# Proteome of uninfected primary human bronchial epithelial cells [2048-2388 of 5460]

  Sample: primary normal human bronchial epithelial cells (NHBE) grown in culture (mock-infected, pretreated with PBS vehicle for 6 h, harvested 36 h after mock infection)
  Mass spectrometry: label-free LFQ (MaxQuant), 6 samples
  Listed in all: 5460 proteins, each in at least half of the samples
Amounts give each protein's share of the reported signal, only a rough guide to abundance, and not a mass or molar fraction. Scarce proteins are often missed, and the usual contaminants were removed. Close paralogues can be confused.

rank	gene	protein_name	abundance (ppm)
2048	CTSZ	Cathepsin Z	39
2049	PRKAR1A	cAMP-dependent protein kinase type I-alpha regulatory subunit	39
2050	OXCT1	Succinyl-CoA:3-ketoacid coenzyme A transferase 1, mitochondrial	39
2051	NIT1	Deaminated glutathione amidase	39
2052	BOP1	Ribosome biogenesis protein BOP1	39
2053	PCYT2	Ethanolamine-phosphate cytidylyltransferase	39
2054	NDUFAF2	NADH dehydrogenase [ubiquinone] 1 alpha subcomplex assembly factor 2	39
2055	MMS19	MMS19 nucleotide excision repair protein homolog	38
2056	DHX29	ATP-dependent RNA helicase DHX29	38
2057	PVR	Poliovirus receptor	38
2058	ARL3	ADP-ribosylation factor-like protein 3	38
2059	SH3KBP1	SH3 domain-containing kinase-binding protein 1	38
2060	GLUL	Glutamine synthetase	38
2061	CPT2	Carnitine O-palmitoyltransferase 2, mitochondrial	38
2062	LIPA	Lysosomal acid lipase/cholesteryl ester hydrolase	38
2063	ANKFY1	Rabankyrin-5	38
2064	BRIX1	Ribosome biogenesis protein BRX1 homolog	38
2065	DVL1	Segment polarity protein dishevelled homolog DVL-1	38
2066	ATP6V1C1	V-type proton ATPase subunit C 1	38
2067	MFF	Mitochondrial fission factor	38
2068	CCDC22	Coiled-coil domain-containing protein 22	38
2069	ARHGAP5	Rho GTPase-activating protein 5	38
2070	TIMM50	Mitochondrial import inner membrane translocase subunit TIM50	38
2071	BCAT2	Branched-chain-amino-acid aminotransferase, mitochondrial	38
2072	NDUFA6	NADH dehydrogenase [ubiquinone] 1 alpha subcomplex subunit 6	38
2073	SDF2	Stromal cell-derived factor 2	38
2074	IDH3G	Isocitrate dehydrogenase [NAD] subunit gamma, mitochondrial	37
2075	CAMSAP3	Calmodulin-regulated spectrin-associated protein 3	37
2076	HIBCH	3-hydroxyisobutyryl-CoA hydrolase, mitochondrial	37
2077	HSPBP1	Hsp70-binding protein 1	37
2078	DCTN4	Dynactin subunit 4	37
2079	THOC3	THO complex subunit 3	37
2080	NT5C3A	Cytosolic 5'-nucleotidase 3A	37
2081	FDXR	NADPH:adrenodoxin oxidoreductase, mitochondrial	37
2082	CSTF1	Cleavage stimulation factor subunit 1	37
2083	TMEM256	Transmembrane protein 256	37
2084	ZNF638	Zinc finger protein 638	37
2085	PTRH2	Peptidyl-tRNA hydrolase 2, mitochondrial	37
2086	PLCH2	1-phosphatidylinositol 4,5-bisphosphate phosphodiesterase eta-2	37
2087	DNAJB6	DnaJ homolog subfamily B member 6	37
2088	MTX1	Metaxin-1	37
2089	NUP43	Nucleoporin Nup43	37
2090	LSR	Lipolysis-stimulated lipoprotein receptor	37
2091	DHX16	Pre-mRNA-splicing factor ATP-dependent RNA helicase DHX16	37
2092	HS1BP3	HCLS1-binding protein 3	37
2093	NAXE	NAD(P)H-hydrate epimerase	37
2094	MRPL37	Large ribosomal subunit protein mL37	37
2095	SMC3	Structural maintenance of chromosomes protein 3	37
2096	MINK1	Misshapen-like kinase 1	37
2097	BCL2L13	Bcl-2-like protein 13	37
2098	DLGAP4	Disks large-associated protein 4	37
2099	SPINK5	Serine protease inhibitor Kazal-type 5	37
2100	CBX3	Chromobox protein homolog 3	37
2101	RBBP9	Serine hydrolase RBBP9	37
2102	EIF4EBP1	Eukaryotic translation initiation factor 4E-binding protein 1	37
2103	SCYL2	SCY1-like protein 2	37
2104	IMPDH1	Inosine-5'-monophosphate dehydrogenase 1	37
2105	MMP14	Matrix metalloproteinase-14	37
2106	BAZ1A	Bromodomain adjacent to zinc finger domain protein 1A	37
2107	SMAP	Small acidic protein	37
2108	MXRA7	Matrix-remodeling-associated protein 7	37
2109	LAMA5	Laminin subunit alpha-5	37
2110	TMEM41B	Transmembrane protein 41B	37
2111	H1-5	Histone H1.5	37
2112	AP3S1	AP-3 complex subunit sigma-1	37
2113	FKBP2	Peptidyl-prolyl cis-trans isomerase FKBP2	36
2114	HACD3	Very-long-chain (3R)-3-hydroxyacyl-CoA dehydratase 3	36
2115	ABCF3	ATP-binding cassette sub-family F member 3	36
2116	TRMT10C	tRNA methyltransferase 10 homolog C	36
2117	VSNL1	Visinin-like protein 1	36
2118	WNK1	Serine/threonine-protein kinase WNK1	36
2119	LACTB	Serine beta-lactamase-like protein LACTB, mitochondrial	36
2120	NASP	Nuclear autoantigenic sperm protein	36
2121	LAMB1	Laminin subunit beta-1	36
2122	DHRS4	Dehydrogenase/reductase SDR family member 4	36
2123	H1-0	Histone H1.0	36
2124	CASP1	Caspase-1	36
2125	UACA	Uveal autoantigen with coiled-coil domains and ankyrin repeats	36
2126	EI24	Etoposide-induced protein 2.4 homolog	36
2127	WASL	Actin nucleation-promoting factor WASL	36
2128	PRSS8	Prostasin	36
2129	MPZL1	Myelin protein zero-like protein 1	36
2130	SNX33	Sorting nexin-33	36
2131	MRPL4	Large ribosomal subunit protein uL4m	36
2132	GTF2F2	General transcription factor IIF subunit 2	36
2133	HACD2	Very-long-chain (3R)-3-hydroxyacyl-CoA dehydratase 2	36
2134	BROX	BRO1 domain-containing protein BROX	36
2135	DLG5	Disks large homolog 5	36
2136	RAB38	Ras-related protein Rab-38	36
2137	METAP2	Methionine aminopeptidase 2	36
2138	DHCR7	7-dehydrocholesterol reductase	36
2139	FBXL18	F-box/LRR-repeat protein 18	36
2140	ACOX3	Peroxisomal acyl-coenzyme A oxidase 3	36
2141	PPME1	Protein phosphatase methylesterase 1	36
2142	CC2D1A	Coiled-coil and C2 domain-containing protein 1A	36
2143	OGT	UDP-N-acetylglucosamine--peptide N-acetylglucosaminyltransferase 110 kDa subunit	36
2144	ARHGEF12	Rho guanine nucleotide exchange factor 12	36
2145	NDUFB10	NADH dehydrogenase [ubiquinone] 1 beta subcomplex subunit 10	36
2146	SEL1L	Protein sel-1 homolog 1	35
2147	CELF1	CUGBP Elav-like family member 1	35
2148	ASL	Argininosuccinate lyase	35
2149	AGR2	Anterior gradient protein 2 homolog	35
2150	ECH1	Delta(3,5)-Delta(2,4)-dienoyl-CoA isomerase, mitochondrial	35
2151	NDUFA10	NADH dehydrogenase [ubiquinone] 1 alpha subcomplex subunit 10, mitochondrial	35
2152	TMEM205	Transmembrane protein 205	35
2153	SNRPC	U1 small nuclear ribonucleoprotein C	35
2154	GALNT7	N-acetylgalactosaminyltransferase 7	35
2155	TPRG1L	Tumor protein p63-regulated gene 1-like protein	35
2156	PDE12	2',5'-phosphodiesterase 12	35
2157	ANK3	Ankyrin-3	35
2158	YLPM1	YLP motif-containing protein 1	35
2159	IGBP1	Immunoglobulin-binding protein 1	35
2160	ZNRD2	Protein ZNRD2	35
2161	HDHD5	Haloacid dehalogenase-like hydrolase domain-containing 5	35
2162	NECTIN4	Nectin-4	35
2163	RPE	Ribulose-phosphate 3-epimerase	35
2164	CASP3	Caspase-3	35
2165	PROSER2	Proline and serine-rich protein 2	35
2166	QDPR	Dihydropteridine reductase	35
2167	SIPA1L1	Signal-induced proliferation-associated 1-like protein 1	35
2168	PTK7	Inactive tyrosine-protein kinase 7	35
2169	PRNP	Major prion protein	35
2170	SGPL1	Sphingosine-1-phosphate lyase 1	35
2171	SEMA7A	Semaphorin-7A	35
2172	RBM3	RNA-binding protein 3	35
2173	NUDT9	ADP-ribose pyrophosphatase, mitochondrial	35
2174	SNX18	Sorting nexin-18	35
2175	SLC9A1	Sodium/hydrogen exchanger 1	35
2176	NUDCD3	NudC domain-containing protein 3	34
2177	DARS2	Aspartate--tRNA ligase, mitochondrial	34
2178	ACTR10	Actin-related protein 10	34
2179	ASCC2	Activating signal cointegrator 1 complex subunit 2	34
2180	UBE2H	Ubiquitin-conjugating enzyme E2 H	34
2181	NPM3	Nucleoplasmin-3	34
2182	ITCH	E3 ubiquitin-protein ligase Itchy homolog	34
2183	ACTL6A	Actin-like protein 6A	34
2184	CFL2	Cofilin-2	34
2185	FAHD1	Oxaloacetate tautomerase FAHD1, mitochondrial	34
2186	ANO6	Anoctamin-6	34
2187	TMEM109	Voltage-gated monoatomic cation channel TMEM109	34
2188	PMPCB	Mitochondrial-processing peptidase subunit beta	34
2189	MAP1B	Microtubule-associated protein 1B	34
2190	AIP	AH receptor-interacting protein	34
2191	TP53BP1	TP53-binding protein 1	34
2192	PCNA	Proliferating cell nuclear antigen	34
2193	PELP1	Proline-, glutamic acid- and leucine-rich protein 1	34
2194	COPS5	COP9 signalosome complex subunit 5	34
2195	DLAT	Dihydrolipoyllysine-residue acetyltransferase component of pyruvate dehydrogenase complex, mitochondrial	34
2196	ARHGEF16	Rho guanine nucleotide exchange factor 16	34
2197	TMCO1	Calcium load-activated calcium channel	34
2198	DDX23	Probable ATP-dependent RNA helicase DDX23	34
2199	HOOK3	Protein Hook homolog 3	34
2200	MIX23	Protein MIX23	34
2201	TBC1D5	TBC1 domain family member 5	34
2202	DNPH1	5-hydroxymethyl-dUMP N-hydrolase	34
2203	MCAM	Cell surface glycoprotein MUC18	33
2204	SLC39A7	Zinc transporter SLC39A7	33
2205	EPS15	Epidermal growth factor receptor substrate 15	33
2206	RPRD1B	Regulation of nuclear pre-mRNA domain-containing protein 1B	33
2207	PLPBP	Pyridoxal phosphate homeostasis protein	33
2208	UQCRB	Cytochrome b-c1 complex subunit 7	33
2209	SLFN5	Schlafen family member 5	33
2210	TENM2	Teneurin-2	33
2211	VTA1	Vacuolar protein sorting-associated protein VTA1 homolog	33
2212	CHMP4A	Charged multivesicular body protein 4a	33
2213	NDUFS6	NADH dehydrogenase [ubiquinone] iron-sulfur protein 6, mitochondrial	33
2214	ORMDL2	ORM1-like protein 2	33
2215	SMARCD2	SWI/SNF-related matrix-associated actin-dependent regulator of chromatin subfamily D member 2	33
2216	NUDCD1	NudC domain-containing protein 1	33
2217	NDUFV3	NADH dehydrogenase [ubiquinone] flavoprotein 3, mitochondrial	33
2218	ACAT1	Acetyl-CoA acetyltransferase, mitochondrial	33
2219	MAN1B1	Endoplasmic reticulum mannosyl-oligosaccharide 1,2-alpha-mannosidase	33
2220	PPP6R1	Serine/threonine-protein phosphatase 6 regulatory subunit 1	33
2221	MRPS28	Small ribosomal subunit protein bS1m	33
2222	SACM1L	Phosphatidylinositol-3-phosphatase SAC1	33
2223	ECI1	Enoyl-CoA delta isomerase 1, mitochondrial	33
2224	PRUNE1	Exopolyphosphatase PRUNE1	33
2225	GSTM3	Glutathione S-transferase Mu 3	33
2226	SART3	Spliceosome associated factor 3, U4/U6 recycling protein	33
2227	PTRHD1	Putative peptidyl-tRNA hydrolase PTRHD1	33
2228	FAHD2A/FAHD2B	Oxaloacetate tautomerase FAHD2A, mitochondrial	33
2229	PTCD3	Small ribosomal subunit protein mS39	32
2230	PBXIP1	Pre-B-cell leukemia transcription factor-interacting protein 1	32
2231	AP1M2	AP-1 complex subunit mu-2	32
2232	PPP1R14C	Protein phosphatase 1 regulatory subunit 14C	32
2233	CLPP	ATP-dependent Clp protease proteolytic subunit, mitochondrial	32
2234	NT5C	5'(3')-deoxyribonucleotidase, cytosolic type	32
2235	ERLIN2	Erlin-2	32
2236	NUDT19	Acyl-coenzyme A diphosphatase NUDT19	32
2237	POLR2E	DNA-directed RNA polymerases I, II, and III subunit RPABC1	32
2238	GNA13	Guanine nucleotide-binding protein subunit alpha-13	32
2239	ZNF598	E3 ubiquitin-protein ligase ZNF598	32
2240	UBXN6	UBX domain-containing protein 6	32
2241	SMU1	WD40 repeat-containing protein SMU1	32
2242	DCBLD2	Discoidin, CUB and LCCL domain-containing protein 2	32
2243	CEACAM5	Cell adhesion molecule CEACAM5	32
2244	FKBP15	FK506-binding protein 15	32
2245	TRIP11	Thyroid receptor-interacting protein 11	32
2246	DHX38	Pre-mRNA-splicing factor ATP-dependent RNA helicase PRP16	32
2247	VWA8	von Willebrand factor A domain-containing protein 8	32
2248	SDHB	Succinate dehydrogenase [ubiquinone] iron-sulfur subunit, mitochondrial	32
2249	CCDC93	Coiled-coil domain-containing protein 93	32
2250	ALOX15B	Polyunsaturated fatty acid lipoxygenase ALOX15B	32
2251	PUM1	Pumilio homolog 1	32
2252	ITPK1	Inositol-tetrakisphosphate 1-kinase	32
2253	MGAT1	Alpha-1,3-mannosyl-glycoprotein 2-beta-N-acetylglucosaminyltransferase	32
2254	VPS16	Vacuolar protein sorting-associated protein 16 homolog	32
2255	PWP1	Periodic tryptophan protein 1 homolog	32
2256	TMEM33	Transmembrane protein 33	32
2257	SERPINE1	Plasminogen activator inhibitor 1	32
2258	UBAP2	Ubiquitin-associated protein 2	32
2259	COPS7A	COP9 signalosome complex subunit 7a	32
2260	TRADD	Tumor necrosis factor receptor type 1-associated DEATH domain protein	32
2261	MACROH2A2	Core histone macro-H2A.2	32
2262	SNRPB2	U2 small nuclear ribonucleoprotein B''	32
2263	SSR1	Translocon-associated protein subunit alpha	32
2264	SMC1A	Structural maintenance of chromosomes protein 1A	32
2265	ADGRG1	Adhesion G-protein coupled receptor G1	32
2266	ARFGAP2	ADP-ribosylation factor GTPase-activating protein 2	32
2267	NOP2	28S rRNA (cytosine(4447)-C(5))-methyltransferase	32
2268	MAP2K4	Dual specificity mitogen-activated protein kinase kinase 4	32
2269	NT5DC1	5'-nucleotidase domain-containing protein 1	31
2270	WASHC4	WASH complex subunit 4	31
2271	HEBP1	Heme-binding protein 1	31
2272	CIAO2B	Cytosolic iron-sulfur assembly component 2B	31
2273	BCAM	Basal cell adhesion molecule	31
2274	ACSL1	Long-chain-fatty-acid--CoA ligase 1	31
2275	ZC3H14	Zinc finger CCCH domain-containing protein 14	31
2276	NT5DC2	5'-nucleotidase domain-containing protein 2	31
2277	GNL1	Guanine nucleotide-binding protein-like 1	31
2278	SUCLG2	Succinate--CoA ligase [GDP-forming] subunit beta, mitochondrial	31
2279	SLMAP	Sarcolemmal membrane-associated protein	31
2280	TMX1	Thioredoxin-related transmembrane protein 1	31
2281	CCDC9B	Coiled-coil domain-containing protein 9B	31
2282	DCTD	Deoxycytidylate deaminase	31
2283	DAP3	Small ribosomal subunit protein mS29	31
2284	DHX36	ATP-dependent DNA/RNA helicase DHX36	31
2285	NPEPL1	Probable aminopeptidase NPEPL1	31
2286	CZIB	CXXC motif containing zinc binding protein	31
2287	TAOK3	Serine/threonine-protein kinase TAO3	31
2288	TRIO	Triple functional domain protein	31
2289	SPG7	Mitochondrial inner membrane m-AAA protease component paraplegin	31
2290	PNPT1	Polyribonucleotide nucleotidyltransferase 1, mitochondrial	31
2291	EIF2B3	Translation initiation factor eIF2B subunit gamma	31
2292	NEK7	Serine/threonine-protein kinase Nek7	31
2293	TPD52	Tumor protein D52	31
2294	MRPS5	Small ribosomal subunit protein uS5m	31
2295	FGD4	FYVE, RhoGEF and PH domain-containing protein 4	31
2296	KGD4	Alpha-ketoglutarate dehydrogenase component 4	31
2297	SEC62	Translocation protein SEC62	30
2298	FXR2	RNA-binding protein FXR2	30
2299	KLK6	Kallikrein-6	30
2300	CUX1	Protein CASP	30
2301	GULP1	PTB domain-containing engulfment adapter protein 1	30
2302	CDH13	Cadherin-13	30
2303	COG5	Conserved oligomeric Golgi complex subunit 5	30
2304	ARHGAP35	Rho GTPase-activating protein 35	30
2305	LYPLAL1	Lysophospholipase-like protein 1	30
2306	CASP7	Caspase-7	30
2307	MPI	Mannose-6-phosphate isomerase	30
2308	STRN4	Striatin-4	30
2309	WDR11	WD repeat-containing protein 11	30
2310	CARMIL1	F-actin-uncapping protein LRRC16A	30
2311	VPS45	Vacuolar protein sorting-associated protein 45	30
2312	SKIC3	Superkiller complex protein 3	30
2313	DCTN6	Dynactin subunit 6	30
2314	MAP1S	Microtubule-associated protein 1S	30
2315	PTPN13	Tyrosine-protein phosphatase non-receptor type 13	30
2316	ARHGEF10	Rho guanine nucleotide exchange factor 10	30
2317	DAG1	Dystroglycan 1	30
2318	ZNF207	BUB3-interacting and GLEBS motif-containing protein ZNF207	30
2319	CSTF3	Cleavage stimulation factor subunit 3	30
2320	BCL2L2	Bcl-2-like protein 2	30
2321	CLPTM1L	Lipid scramblase CLPTM1L	30
2322	SH3BP5L	SH3 domain-binding protein 5-like	30
2323	ZPR1	Zinc finger protein ZPR1	30
2324	ERGIC2	Endoplasmic reticulum-Golgi intermediate compartment protein 2	30
2325	MRPS23	Small ribosomal subunit protein mS23	30
2326	RPF2	Ribosome production factor 2 homolog	30
2327	UBE3C	Ubiquitin-protein ligase E3C	30
2328	PPID	Peptidyl-prolyl cis-trans isomerase D	30
2329	MICAL1	[F-actin]-monooxygenase MICAL1	30
2330	MAP4K5	Mitogen-activated protein kinase kinase kinase kinase 5	30
2331	FNBP1L	Formin-binding protein 1-like	30
2332	TACO1	Translational activator of cytochrome c oxidase 1	30
2333	PSPC1	Paraspeckle component 1	30
2334	EXOC8	Exocyst complex component 8	30
2335	KIFBP	KIF-binding protein	30
2336	LIMK2	LIM domain kinase 2	30
2337	OS9	Protein OS-9	30
2338	TSC22D2	TSC22 domain family protein 2	30
2339	CD82	CD82 antigen	30
2340	CHERP	Calcium homeostasis endoplasmic reticulum protein	30
2341	ITPRID2	Protein ITPRID2	30
2342	ADRM1	Proteasomal ubiquitin receptor ADRM1	30
2343	REXO2	Oligoribonuclease, mitochondrial	30
2344	CCN1	CCN family member 1	30
2345	HMGN1	Non-histone chromosomal protein HMG-14	30
2346	PDP1	[Pyruvate dehydrogenase [acetyl-transferring]]-phosphatase 1, mitochondrial	30
2347	PIGS	GPI-anchor transamidase component PIGS	29
2348	PRKCI	Protein kinase C iota type	29
2349	CTPS2	CTP synthase 2	29
2350	TRIOBP	TRIO and F-actin-binding protein	29
2351	KIF1B	Kinesin-like protein KIF1B	29
2352	HBS1L	HBS1-like protein	29
2353	SETD7	Histone-lysine N-methyltransferase SETD7	29
2354	CAPNS2	Calpain small subunit 2	29
2355	UQCR10	Cytochrome b-c1 complex subunit 9	29
2356	ANKS1A	Ankyrin repeat and SAM domain-containing protein 1A	29
2357	POFUT2	GDP-fucose protein O-fucosyltransferase 2	29
2358	MRTO4	mRNA turnover protein 4 homolog	29
2359	TM9SF4	Transmembrane 9 superfamily member 4	29
2360	PPM1A	Protein phosphatase 1A	29
2361	EEF1A2	Elongation factor 1-alpha 2	29
2362	ASMTL	Probable bifunctional dTTP/UTP pyrophosphatase/methyltransferase protein	29
2363	IPO9	Importin-9	29
2364	REPS1	RalBP1-associated Eps domain-containing protein 1	29
2365	TXNDC9	Thioredoxin domain-containing protein 9	29
2366	DCUN1D1	DCN1-like protein 1	29
2367	SLC35F6	Solute carrier family 35 member F6	29
2368	CHID1	Chitinase domain-containing protein 1	29
2369	SEPHS1	Selenide, water dikinase 1	29
2370	RIPK1	Receptor-interacting serine/threonine-protein kinase 1	29
2371	NDUFC2/NDUFC2-KCTD14	NADH dehydrogenase [ubiquinone] 1 subunit C2	29
2372	PPFIA1	Liprin-alpha-1	29
2373	RHOT2	Mitochondrial Rho GTPase 2	29
2374	NECTIN1	Nectin-1	28
2375	TMED4	Transmembrane emp24 domain-containing protein 4	28
2376	IL36G	Interleukin-36 gamma	28
2377	ITSN2	Intersectin-2	28
2378	ATL2	Atlastin-2	28
2379	POLDIP2	Polymerase delta-interacting protein 2	28
2380	DOCK6	Dedicator of cytokinesis protein 6	28
2381	DIS3L2	DIS3-like exonuclease 2	28
2382	MICALL2	MICAL-like protein 2	28
2383	ICAM1	Intercellular adhesion molecule 1	28
2384	TRIM47	E3 ubiquitin-protein ligase TRIM47	28
2385	FNDC3B	Fibronectin type III domain-containing protein 3B	28
2386	TMEM165	Putative divalent cation/proton antiporter TMEM165	28
2387	CSK	Tyrosine-protein kinase CSK	28
2388	MYG1	MYG1 exonuclease	28